2-oxoisovalerate dehydrogenase subunit alpha, mitochondrial (PBANKA_1411100), Plasmodium berghei

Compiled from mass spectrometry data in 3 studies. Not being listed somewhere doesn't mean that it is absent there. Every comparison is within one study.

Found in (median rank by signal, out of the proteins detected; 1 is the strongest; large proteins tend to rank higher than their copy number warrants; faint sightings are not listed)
- schizonts  #160 of 1800 (1 study)
- zygotes  #280 of 1200 (1 study)
- salivary gland (Anopheles gambiae with Plasmodium berghei)  #2100 of 3000 (1 study)